**Acetyl phosphate**

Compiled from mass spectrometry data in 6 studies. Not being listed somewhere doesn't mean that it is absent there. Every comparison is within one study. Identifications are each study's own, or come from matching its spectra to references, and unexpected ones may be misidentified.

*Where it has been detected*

lung (Mus musculus) | 1 study
peritoneal macrophages (Mus musculus) | 1 study
peritoneal macrophages (Mus musculus with Homo sapiens) | 1 study
retina (Rattus norvegicus) | 1 study
cerebral cortex (Rattus norvegicus) | 1 study
cultured cells (Trypanosoma brucei brucei) | 1 study

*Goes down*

MMV000073 vs DMSO [trophozoite-stage Plasmodium falciparum 3D7 parasites in cultured human red blood cells]: 1.8x (n=4)
MMV397264 vs DMSO [trophozoite-stage Plasmodium falciparum 3D7 parasites in cultured human red blood cells]: 1.7x (n=4)
OSM-S-313 vs DMSO [trophozoite-stage Plasmodium falciparum 3D7 parasites in cultured human red blood cells]: 1.9x (n=4)
MIPS15 (1 µM, 5 h) vs DMSO [cultured bloodstream-form Trypanosoma brucei brucei strain 427 cells]: 2.1x (n=4)